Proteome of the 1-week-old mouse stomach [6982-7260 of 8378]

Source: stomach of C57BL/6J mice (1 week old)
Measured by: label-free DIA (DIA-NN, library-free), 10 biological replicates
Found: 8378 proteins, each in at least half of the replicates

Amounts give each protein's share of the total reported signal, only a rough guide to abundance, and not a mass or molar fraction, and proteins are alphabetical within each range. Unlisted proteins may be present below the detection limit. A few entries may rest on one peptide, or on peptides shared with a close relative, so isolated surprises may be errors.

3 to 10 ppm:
RIKEN cDNA 0610012G03 gene (0610012G03Rik); Protein AATF (Aatf); Actin-related protein 6 (Actr6); Activin receptor type-1-like (Acvrl1); Aryl hydrocarbon receptor (Ahr); Adenylate kinase isoenzyme 5 (Ak5); A-kinase anchor protein 8-like (Akap8l); Dolichyl pyrophosphate Glc1Man9GlcNAc2 alpha-1,3-glucosyltransferase (Alg8); Nuclear protein AMMECR1 (Ammecr1); Ankyrin repeat domain-containing protein 22 (Ankrd22); Ankyrin repeat domain-containing protein 40 (Ankrd40); AP-1 complex subunit sigma-3 (Ap1s3); AP-4 complex subunit sigma-1 (Ap4s1); Amyloid-beta A4 precursor protein-binding family A member 3 (Apba3); Serum amyloid P-component (Apcs); Rho GTPase-activating protein 25 (Arhgap25); AT-rich interactive domain-containing protein 4A (Arid4a).
AT-rich interactive domain-containing protein 5B (Arid5b); Arf-GAP with SH3 domain, ANK repeat and PH domain-containing protein 2 (Asap2); Autophagy-related protein 101 (Atg101); Uncharacterized protein C1orf122 homolog (B1ARW8); Beta-1,3-galactosyltransferase 5 (B3galt5); Galactosylgalactosylxylosylprotein 3-beta-glucuronosyltransferase 3 (B3gat3); Beta-1,3-glucosyltransferase (B3glct); Bifunctional apoptosis regulator (Bfar); Bridging integrator 2 (Bin2); Bridge-like lipid transfer protein family member 3B (Bltp3b); BPI fold-containing family B, member 9B (Bpifb9b); BRCA1-associated protein (Brap); 18S rRNA (guanine-N(7))-methyltransferase (Bud23); Phospholipid transfer protein C2CD2L (C2cd2l); Voltage-dependent calcium channel subunit alpha-2/delta-2 (Cacna2d2); Calretinin (Calb2); Calpain-9 (Capn9).
Chromobox protein homolog 6 (Cbx6); Coiled-coil domain-containing protein 137 (Ccdc137); Monocyte differentiation antigen CD14 (Cd14); Cell division cycle protein 27 homolog (Cdc27); Hsp90 co-chaperone Cdc37-like 1 (Cdc37l1); Centrosomal protein of 41 kDa (Cep41); Cilia- and flagella-associated protein 65 (Cfap65); Chromodomain-helicase-DNA-binding protein 1-like (Chd1l); Chitinase-like protein 4 (Chil4); Chromatin accessibility complex protein 1 (Chrac1); CLK4-associating serine/arginine rich protein (Clasrp); H(+)/Cl(-) exchange transporter 7 (Clcn7); Protein CLN8 (Cln8); Claspin (Clspn); Calsyntenin-1 (Clstn1); Contactin-6 (Cntn6); Collagen alpha-1(XXVIII) chain (Col28a1).
Cytochrome c oxidase assembly protein COX11, mitochondrial (Cox11); Crystallin beta-gamma domain-containing 2 (Crybg2); CTD small phosphatase-like protein (Ctdspl); Protein CUSTOS (Custos); CUB and zona pellucida-like domain-containing protein 1 (Cuzd1); Death-associated protein 1 (Dap); Protocadherin-16 (Dchs1); Epithelial discoidin domain-containing receptor 1 (Ddr1); Probable ATP-dependent RNA helicase DDX52 (Ddx52); DENN domain-containing protein 1A (Dennd1a); Diacylglycerol kinase eta (Dgkh); ATP-dependent RNA helicase DHX8 (Dhx8); DnaJ homolog subfamily C member 21 (Dnajc21); Kinetochore-associated protein DSN1 homolog (Dsn1); Ephrin-A5 (Efna5); Ephrin-B2 (Efnb2); Band 4.1-like protein 4B (Epb41l4b).
Ephrin type-A receptor 4 (Epha4); DNA repair endonuclease XPF (Ercc4); DNA excision repair protein ERCC-6-like (Ercc6l); Exostosin-2 (Ext2); Constitutive coactivator of peroxisome proliferator-activated receptor gamma (Fam120b); Family with sequence similarity 8, member A1 (Fam8a1); F-box/LRR-repeat protein 15 (Fbxl15); F-box and leucine-rich protein 22 (Fbxl22); F-box only protein 38 (Fbxo38); F-box/SPRY domain-containing protein 1 (Fbxo45); F-BAR and double SH3 domains protein 2 (Fchsd2); Fibroblast growth factor 1 (Fgf1); Forkhead box protein O3 (Foxo3); Extracellular matrix organizing protein FRAS1 (Fras1); Fibroblast growth factor receptor substrate 2 (Frs2); FSD1-like protein (Fsd1l); Fibrous sheath-interacting protein 2 (Fsip2).
Polypeptide N-acetylgalactosaminyltransferase 11 (Galnt11); Granule-associated Rac and RHOG effector 1 (Garre1); Ganglioside-induced differentiation-associated protein 2 (Gdap2); Gem (Nuclear organelle) associated protein 4 (Gemin4); GH3 domain-containing protein (Ghdc); D-glucuronyl C5-epimerase (Glce); Glutaredoxin-2, mitochondrial (Glrx2); Predicted gene 10033 (Gm10033); Predicted gene 10490 (Gm10490); Predicted gene, 32717 (Gm32717); N-acetylglucosamine-1-phosphotransferase subunit gamma (Gnptg); EKC/KEOPS complex subunit GON7 (Gon7); GPN-loop GTPase 3 (Gpn3); Probable G-protein coupled receptor 173 (Gpr173); Golgi pH regulator (Gpr89); G protein-coupled receptor kinase 3 (Grk3); GSK3B-interacting protein (Gskip).
GTP-binding protein 8 (Gtpbp8); Guanylate cyclase (Gucy1a2); Glucoside xylosyltransferase 1 (Gxylt1); E3 ubiquitin-protein ligase HACE1 (Hace1); Polyamine deacetylase HDAC10 (Hdac10); Hdc homolog, cell cycle regulator (Heca); Protein HEG homolog 1 (Heg1); Biotin--protein ligase (Hlcs); Hepatocyte nuclear factor 4-alpha (Hnf4a); Homeobox protein Hox-A5 (Hoxa5); Interferon gamma receptor 1 (Ifngr1); Intraflagellar transport protein 140 homolog (Ift140); Intraflagellar transport protein 25 homolog (Ift25); Inhibitor of growth protein 1 (Ing1); Chromatin-remodeling ATPase INO80 (Ino80); Immunity-related GTPase family M protein 2 (Irgm2); Isochorismatase domain-containing protein 2B (Isoc2b).
Integrin alpha-4 (Itga4); Integrin beta-6 (Itgb6); Junctional adhesion molecule B (Jam2); KN motif and ankyrin repeat domain-containing protein 3 (Kank3); Kelch repeat and BTB domain-containing protein 2 (Kbtbd2); Calcium-activated potassium channel subunit beta-1 (Kcnmb1); Potassium channel subfamily T member 1 (Kcnt1); Kinesin-like protein KIF16B (Kif16b); KRR1 small subunit processome component homolog (Krr1); La ribonucleoprotein 1B (Larp1b); Leukemia inhibitory factor receptor (Lifr); G-protein coupled receptor-associated protein LMBRD2 (Lmbrd2); Serine/threonine-protein kinase LMTK2 (Lmtk2); Leucine-rich repeat and calponin homology domain-containing protein 2 (Lrch2); Leucine-rich repeat-containing protein 17 (Lrrc17); Aminopeptidase Q (Lvrn); Metastasis-associated in colon cancer 1 (Macc1).
Mitogen-activated protein kinase kinase kinase 4 (Map3k4); Mutated in colorectal cancers (Mcc); Guanine nucleotide exchange factor DBS (Mcf2l); Mediator of RNA polymerase II transcription subunit 16 (Med16); Mediator of RNA polymerase II transcription subunit 21 (Med21); Myocyte-specific enhancer factor 2A (Mef2a); Methyltransferase-like 27 (Mettl27); Molybdate-anion transporter (Mfsd5); Ubiquitin carboxyl-terminal hydrolase MINDY-2 (Mindy2); Vacuolar fusion protein MON1 homolog A (Mon1a); Motile sperm domain-containing protein 1 (Mospd1); MAGUK p55 subfamily member 2 (Mpp2); Large ribosomal subunit protein mL51 (Mrpl51); Small ribosomal subunit protein uS10m (Mrps10); Mesothelin (Msln); Unconventional myosin-XIX (Myo19); Unconventional myosin-VIIa (Myo7a).
Myomesin-3 (Myom3); Neurobeachin-like 1 (Nbeal1); Condensin-2 complex subunit G2 (Ncapg2); Nuclear receptor coactivator 1 (Ncoa1); Nuclear receptor coactivator 3 (Ncoa3); Neuronal calcium sensor 1 (Ncs1); Serine/threonine-protein kinase Nek6 (Nek6); Nuclear factor of activated T-cells, cytoplasmic 2 (Nfatc2); 60S ribosomal export protein NMD3 (Nmd3); Nucleolar complex protein 4 homolog (Noc4l); Nucleolar protein 10 (Nol10); Nucleolar protein 4-like (Nol4l); Ribosome biogenesis protein NOP53 (Nop53); RNA-binding protein Nova-2 (Nova2); Histone-lysine N-methyltransferase NSD2 (Nsd2); Protein FAN (Nsmaf); tRNA (cytosine(72)-C(5))-methyltransferase NSUN6 (Nsun6).
Diphosphoinositol polyphosphate phosphohydrolase 3-alpha (Nudt10/Nudt11); Prolyl 3-hydroxylase OGFOD1 (Ogfod1); Calcium release-activated calcium channel protein 1 (Orai1); Phosphofurin acidic cluster sorting protein 2 (Pacs2); Protein-arginine deiminase type-1 (Padi1); Protocadherin gamma C3 (Pcdhgc3); Plasmanylethanolamine desaturase 1 (Peds1); Phagosome assembly factor 1 (Phaf1); PHD finger protein 23 (Phf23); Pleckstrin homology-like domain, family B, member 3 (Phldb3); Phosphatidylinositol 4-kinase type 2-beta (Pi4k2b); GPI ethanolamine phosphate transferase 3, catalytic subunit (Pigo); Phosphatidylinositol 4-phosphate 5-kinase type-1 alpha (Pip5k1a); Membrane-associated phosphatidylinositol transfer protein 1 (Pitpnm1); Group 10 secretory phospholipase A2 (Pla2g10); 1-phosphatidylinositol 4,5-bisphosphate phosphodiesterase eta-2 (Plch2); Phospholipase D1 (Pld1).
Phospholipase D2 (Pld2); Pleckstrin homology domain-containing family O member 1 (Plekho1); Polyisoprenoid diphosphate/phosphate phosphohydrolase PLPP6 (Plpp6); Patatin-like phospholipase domain-containing protein 2 (Pnpla2); DNA polymerase epsilon subunit 4 (Pole4); DNA-directed RNA polymerase I subunit RPA49 (Polr1e); DNA-directed RNA polymerase III subunit RPC2 (Polr3b); Popeye domain-containing protein 1 (Popdc1); Phosphopantothenoylcysteine decarboxylase (Ppcdc); Protein phosphatase 1E (Ppm1e); PH and SEC7 domain-containing protein 1 (Psd); Purine-rich element-binding protein gamma (Purg); Splicing factor C9orf78 homolog (Q3TQI7); Ras-related protein Rab-7L1 (Rab29); Rab9 effector protein with kelch motifs (Rabepk); Ral GTPase-activating protein subunit alpha-2 (Ralgapa2); Rap guanine nucleotide exchange factor 2 (Rapgef2).
RNA-binding protein 12B-B (Rbm12b2); Probable RNA-binding protein 19 (Rbm19); Retinoid-binding protein 7 (Rbp7); Receptor expression-enhancing protein 1 (Reep1); Required for excision 1-B domain-containing protein (Rex1bd); Repulsive guidance molecule A (Rgma); Rapamycin-insensitive companion of mTOR (Rictor); RING finger protein 141 (Rnf141); E3 ubiquitin-protein ligase RNF25 (Rnf25); Ring finger protein 39 (Rnf39); Ribosomal RNA-processing protein 7 homolog A (Rrp7a); Probable ribosome biogenesis protein RLP24 (Rsl24d1); Rhotekin (Rtkn); Sphingosine 1-phosphate receptor 2 (S1pr2); Sal-like protein 4 (Sall4); Sterile alpha motif domain-containing protein 1 (Samd1); Scavenger receptor class A member 3 (Scara3).
SEC14-like protein 1 (Sec14l1); SEC14-like protein 2 (Sec14l2); Protein transport protein Sec61 subunit alpha isoform 2 (Sec61a2); Sentrin-specific protease 7 (Senp7); N-lysine methyltransferase SETD6 (Setd6); Histone-lysine N-methyltransferase SETDB1 (Setdb1); Gamma-sarcoglycan (Sgcg); SH3 domain-containing YSC84-like protein 1 (Sh3yl1); Signal-induced proliferation-associated 1-like protein 1 (Sipa1l1); Solute carrier family 25 member 32 (Slc25a32); Sodium- and chloride-dependent GABA transporter 3 (Slc6a11); Sodium/hydrogen exchanger 8 (Slc9a8); Slit homolog 3 protein (Slit3); Pre-mRNA-splicing factor SLU7 (Slu7); Structural maintenance of chromosomes protein 6 (Smc6); Nonsense-mediated mRNA decay factor SMG9 (Smg9); Small integral membrane protein 8 (Smim8).
Sorting nexin-16 (Snx16); Serine palmitoyltransferase small subunit B (Sptssb); Serine/threonine-protein kinase STK11 (Stk11); Syntaxin-1A (Stx1a); Transcriptional adapter 1 (Tada1); tRNA (guanosine(18)-2'-O)-methyltransferase TARBP1 (Tarbp1); TATA box-binding protein-like 1 (Tbpl1); L-threonine 3-dehydrogenase, mitochondrial (Tdh); Transcriptional enhancer factor TEF-1 (Tead1); Thrombospondin-2 (Thbs2); Thrombospondin-4 (Thbs4); Tight junction-associated protein 1 (Tjap1); Transmembrane and coiled-coil domain protein 3 (Tmcc3); Transmembrane protein 168 (Tmem168); Transmembrane protein 181A (Tmem181a); Transmembrane protease serine 4 (Tmprss4); Trafficking protein particle complex subunit 2 (Trappc2).
Three-prime repair exonuclease 1 (Trex1); E3 ubiquitin-protein ligase TRIM32 (Trim32); E3 ubiquitin-protein ligase TRIM65 (Trim65); Tuberin (Tsc2); Tetratricopeptide repeat protein 5 (Ttc5); Tubulin polyglutamylase TTLL11 (Ttll11); Ubiquitin-conjugating enzyme E2 J2 (Ube2j2); UHRF1 (ICBP90)-binding protein 1 (Uhrf1bp1); Protein unc-93 homolog B1 (Unc93b1); RING finger protein unkempt homolog (Unk); Ubiquinol-cytochrome c reductase complex assembly factor 5 (Uqcc5); Vesicle-associated membrane protein 5 (Vamp5); WD repeat-containing protein 41 (Wdr41); WD repeat-containing protein 46 (Wdr46); Xyloside xylosyltransferase 1 (Xxylt1); Xylosyltransferase 2 (Xylt2); Palmitoyltransferase ZDHHC21 (Zdhhc21).
Palmitoyltransferase ZDHHC6 (Zdhhc6); Zinc finger protein 362 (Zfp362); Zinc finger protein 869 (Zfp869); Zinc finger protein 9 (Zfp9); Zinc finger X-chromosomal protein (Zfx); Zinc fingers and homeoboxes protein 2 (Zhx2); Zinc finger protein 830 (Znf830).